Title: Hsdl1 – Inactive hydroxysteroid dehydrogenase-like protein 1 in Mesocricetus auratus [A0A1U7QU66]

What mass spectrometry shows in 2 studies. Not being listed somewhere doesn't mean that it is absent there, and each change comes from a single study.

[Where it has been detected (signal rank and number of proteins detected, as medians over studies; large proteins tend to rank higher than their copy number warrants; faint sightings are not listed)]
- inferior colliculus — no. 1700 of 5000 (1 study)
- BHK-21 cells — no. 4000 of 7000 (1 study)

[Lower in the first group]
- hamster BHK-21 fibroblast cells | 4 °C cold exposure vs 37 °C | 1.4× (n=4)